# Dnajc9 – DnaJ homolog subfamily C member 9 in Mus musculus [Q91WN1] (entries 1 to 168 of 336)

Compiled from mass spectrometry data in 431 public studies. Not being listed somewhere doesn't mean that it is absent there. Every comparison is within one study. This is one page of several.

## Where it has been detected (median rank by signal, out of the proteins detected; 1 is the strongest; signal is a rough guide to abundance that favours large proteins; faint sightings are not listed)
• spleen B cells | no. 320 of 5900 (2 studies, 280 to 350)
• bone marrow pro/pre-B cells | no. 280 of 4200 (1 study)
• B cells | no. 400 of 6000 (3 studies, 210 to 770)
• CD4+ T cells | no. 510 of 6100 (9 studies, middle half 470 to 720)
• activated splenocytes | no. 470 of 5000 (1 study)
• pre-B cells | no. 370 of 3000 (2 studies, 120 to 620)
• neocortex | no. 490 of 5100 (1 study)
• neural progenitor cells | no. 480 of 4000 (2 studies, 450 to 500)
• spermatocytes | no. 630 of 7000 (1 study)
• marginal zone B cells | no. 550 of 4900 (1 study)
• splenic marginal zone B cells | no. 560 of 4900 (1 study)
• rod photoreceptors | no. 270 of 1100 (1 study)
• lymph node T cells | no. 690 of 7000 (1 study)
• thymus | no. 740 of 7800 (3 studies, 520 to 850)
• preMegE bone marrow progenitors | no. 550 of 4200 (1 study)
• activated B cells | no. 770 of 7800 (2 studies, 720 to 810)
• bone marrow inflammatory monocytes | no. 730 of 6700 (1 study)
• naive CD8+ T cells | no. 620 of 4700 (2 studies, 240 to 1000)
• peritoneal exudate cells | no. 670 of 4700 (1 study)
• T cells | no. 700 of 5100 (4 studies, 270 to 1000)
• full-grown oocytes | no. 560 of 3200 (2 studies, 540 to 580)
• CD8+ T cells | no. 810 of 6500 (15 studies, middle half 670 to 990)
• spleen | no. 790 of 6100 (13 studies, middle half 580 to 1400)
• preCFU-E bone marrow progenitors | no. 680 of 4400 (1 study)
• neural stem cells | no. 670 of 4000 (3 studies, 280 to 1400)
• spinal cord neural stem cells | no. 800 of 5400 (1 study)
• retinal progenitor cells | no. 780 of 4700 (1 study)
• blood progenitor cells | no. 1000 of 8300 (1 study)
• induced regulatory T cells | no. 700 of 3800 (1 study)
• B16-F10 cells | no. 980 of 7400 (1 study)
• cone photoreceptors | no. 390 of 1100 (1 study)
• cytotoxic T cells | no. 950 of 6600 (5 studies, 890 to 1300)
• Th2 cells | no. 1000 of 7200 (2 studies, 800 to 1200)
• naive CD4+ T cells | no. 740 of 3500 (4 studies, 640 to 860)
• oocytes | no. 590 of 2000 (7 studies, 140 to 2700)
• γδT17 cells | no. 1000 of 6100 (1 study)
• natural killer cells | no. 890 of 4600 (2 studies, 760 to 1000)
• femur | no. 1000 of 6200 (1 study)
• inhibitory forebrain neurons | no. 820 of 3800 (1 study)
• activated T cells | no. 640 of 2300 (1 study)
• splenic CD4+ T cells | no. 560 of 1700 (1 study)
• T-cell blasts | no. 880 of 4100 (1 study)
• spermatogonia | no. 1100 of 5900 (2 studies, 720 to 1400)
• oocytes and preimplantation embryos | no. 710 of 2600 (1 study)
• MH22a cells | no. 1100 of 6300 (1 study)
• hematopoietic progenitor cells | no. 1200 of 6600 (1 study)
• head | no. 1100 of 5800 (1 study)
• posterior presomitic mesoderm | no. 1200 of 7400 (1 study)
• GT1-7 cells | no. 890 of 3700 (1 study)
• germinal vesicle oocytes | no. 910 of 3800 (2 studies, 900 to 910)
• MEF cells | no. 1100 of 5100 (1 study)
• LSK hematopoietic stem and progenitor cells | no. 580 of 1500 (1 study)
• splenic red pulp macrophages | no. 1200 of 6400 (1 study)
• bone marrow stromal cells | no. 420 of 800 (1 study)
• pelvis | no. 1200 of 6100 (1 study)
• bone marrow | no. 1000 of 4400 (4 studies, 440 to 2900)
• leukemia stem cells | no. 1200 of 6100 (2 studies, 870 to 1500)
• somites | no. 1300 of 7500 (1 study)
• E0771 cells | no. 1200 of 6000 (1 study)
• N9 microglia | no. 1300 of 6300 (1 study)
• anterior presomitic mesoderm | no. 1400 of 7500 (1 study)
• forearm bone | no. 1300 of 6400 (1 study)
• blood basophils | no. 990 of 3700 (1 study)
• retina | no. 1000 of 3800 (14 studies, middle half 850 to 1100)
• neural retina | no. 1300 of 6200 (2 studies, 830 to 1900)
• bone marrow neutrophils | no. 1100 of 4000 (3 studies, 890 to 1800)
• Hoxb8 progenitor cells | no. 1200 of 4800 (1 study)
• hematopoietic stem cells | no. 670 of 1500 (3 studies, 540 to 1400)
• fetal liver HSPCs | no. 1100 of 3800 (1 study)
• brain endothelial cells | no. 1400 of 6400 (2 studies, 800 to 1900)
• peritoneal mast cells | no. 1200 of 4700 (1 study)
• ML-1 cells | no. 1500 of 7000 (1 study)
• BMA3.1A7 cells | no. 1300 of 5500 (1 study)
• pancreatic cancer organoids | no. 1300 of 5100 (1 study)
• neuroblastoma tumor | no. 1700 of 8200 (2 studies, 850 to 2500)
• cardiac outflow tract | no. 1500 of 6200 (1 study)
• embryonic cerebral cortex | no. 1500 of 6200 (2 studies, 1200 to 1700)
• mast cells | no. 1500 of 6600 (1 study)
• spleen T cells | no. 1100 of 3300 (1 study)
• J774A.1 cells | no. 1500 of 5900 (1 study)
• embryo head | no. 1600 of 7400 (1 study)
• LLC cells | no. 1400 of 5500 (1 study)
• MPC3 cells | no. 960 of 2500 (1 study)
• pluripotent stem cells | no. 1600 of 7000 (1 study)
• AML cells | no. 1400 of 5600 (1 study)
• activated CD4+ T cells | no. 1300 of 4600 (2 studies)
• lung neutrophils | no. 1200 of 4000 (2 studies, 1100 to 1400)
• spinal cord stem cell cultures | no. 1400 of 4900 (1 study)
• mini-oocytes | no. 1500 of 6000 (1 study)
• lung adenocarcinoma cells | no. 1500 of 5500 (1 study)
• microglia | no. 1700 of 7000 (5 studies, 1600 to 4200)
• ovary | no. 1700 of 6900 (2 studies, 1200 to 2100)
• tail tendon | no. 970 of 2300 (1 study)
• lineage-negative bone marrow cells | no. 1300 of 4000 (1 study)
• blood myeloid cells | no. 1600 of 6000 (1 study)
• bone marrow monocytes | no. 1300 of 4100 (1 study)
• embryonic stem cells | no. 1500 of 5000 (24 studies, middle half 1100 to 1800)
• NSC-34 cells | no. 1700 of 6300 (1 study)
• Neuro-2a cells | no. 1700 of 6900 (3 studies, 1700 to 2300)
• liver-recruited macrophages | no. 1400 of 4600 (1 study)
• 1-cell embryo | no. 950 of 2000 (2 studies, 860 to 1000)
• colon epithelium (Mus musculus with Citrobacter rodentium) | no. 1700 of 6300 (1 study)
• Ba/F3 cells | no. 1500 of 4900 (3 studies, 1400 to 1500)
• CLU177 cells | no. 1400 of 4100 (1 study)
• podocytes | no. 1800 of 7400 (1 study)
• mammary tumor cells | no. 1100 of 2800 (2 studies, 920 to 1400)
• B16 cells | no. 1600 of 5600 (1 study)
• 4-cell embryo | no. 1400 of 3600 (2 studies, 1000 to 1700)
• MIN6 cells | no. 1700 of 5600 (2 studies, 1500 to 1900)
• muscle stem cells | no. 1800 of 5900 (2 studies, 1500 to 2100)
• RAW264.7 cells | no. 1700 of 5100 (4 studies, 890 to 2200)
• gastruloids | no. 1700 of 5000 (1 study)
• MutuDC cells | no. 1900 of 6400 (1 study)
• C2C12 cells | no. 1900 of 6100 (2 studies, 1800 to 2000)
• embryo | no. 1800 of 5400 (2 studies, 1400 to 2100)
• CGR8 cells | no. 1900 of 6000 (1 study)
• MII oocytes | no. 1700 of 5200 (3 studies, 910 to 2400)
• cortical neurons (Mus musculus with West Nile virus) | no. 1700 of 4800 (1 study)
• morula | no. 1600 of 4300 (2 studies, 1100 to 2200)
• metaphase II oocytes | no. 1000 of 1600 (1 study)
• 2-cell embryo | no. 1100 of 1800 (2 studies, 1000 to 1100)
• bone marrow-derived macrophages | no. 2000 of 6300 (5 studies, 1600 to 3400)
• diaphragm | no. 1900 of 6100 (1 study)
• synovial fluid cells | no. 1400 of 3100 (1 study)
• intestinal organoids | no. 1700 of 4600 (3 studies, 1700 to 2900)
• Pfa1 embryonic fibroblasts | no. 1100 of 1900 (1 study)
• primary neurons | no. 2400 of 9200 (1 study)
• Th17 cells | no. 1700 of 4600 (2 studies, 1400 to 2000)
• NIH-3T3 cells | no. 1800 of 4900 (7 studies, 1400 to 2600)
• calvaria | no. 1700 of 4600 (1 study)
• embryonic fibroblasts | no. 2000 of 6400 (21 studies, middle half 1600 to 2200)
• pancreatic epithelial cells | no. 1900 of 5400 (1 study)
• immortalized bone marrow-derived macrophages | no. 1800 of 4800 (4 studies, 1600 to 2100)
• renal proximal tubule cells | no. 1200 of 2000 (1 study)
• cortical projection neurons | no. 990 of 1400 (1 study)
• Hoxb8-FL cells | no. 1300 of 2600 (1 study)
• cortical cultures | no. 1700 of 4200 (1 study)
• IMG microglial cells | no. 2400 of 7700 (2 studies, 2000 to 2700)
• skin fibroblasts | no. 2000 of 5400 (1 study)
• 8-cell embryo | no. 1700 of 3900 (2 studies, 1200 to 2100)
• paw skin | no. 2300 of 6900 (2 studies, 2100 to 2400)
• late 1-cell embryo | no. 2000 of 5200 (2 studies, 1600 to 2400)
• cortical cultures (Mus musculus with Human alphaherpesvirus 1) | no. 1800 of 4100 (1 study)
• blastocyst | no. 1800 of 4400 (3 studies, 1700 to 3000)
• Hoxb8-derived neutrophils | no. 1700 of 3900 (1 study)
• colon (Mus musculus with Citrobacter rodentium) | no. 1900 of 4700 (1 study)
• dorsal root ganglion | no. 2600 of 8800 (2 studies, 2200 to 3000)
• preosteoclasts | no. 2100 of 5600 (1 study)
• bEnd.3 cells | no. 2000 of 5300 (2 studies, 1700 to 2300)
• BV-2 cells | no. 2200 of 6200 (3 studies, 1300 to 2200)
• lung tumor | no. 2000 of 5000 (2 studies, 650 to 3300)
• immortalized macrophages | no. 2000 of 4900 (1 study)
• late 2-cell embryo | no. 2000 of 5200 (2 studies, 1700 to 2300)
• large intestine | no. 2500 of 7300 (1 study)
• testis | no. 2200 of 5900 (7 studies, 1500 to 2600)
• back skin | no. 1700 of 3600 (1 study)
• Pfa1 cells | no. 1900 of 4100 (1 study)
• fibroblasts | no. 2300 of 6400 (2 studies, 2100 to 2500)
• dorsal root ganglion macrophages | no. 1300 of 1900 (1 study)
• cortical GFP-negative cells | no. 1900 of 3900 (2 studies, 1700 to 2100)
• cortical neurons | no. 2300 of 6000 (5 studies, 820 to 3900)
• cortical astrocytes | no. 2400 of 6500 (1 study)
• round spermatids | no. 2400 of 6100 (2 studies, 2300 to 2400)
• Hepa 1-6 cells | no. 2400 of 6100 (2 studies, 2100 to 2700)
• LM3 cells | no. 2300 of 5800 (1 study)
• colon | no. 2800 of 8200 (4 studies, 1800 to 3300)
• colon epithelial cells | no. 2500 of 6800 (3 studies, 2400 to 2800)
• forebrain excitatory neurons | no. 2100 of 4700 (1 study)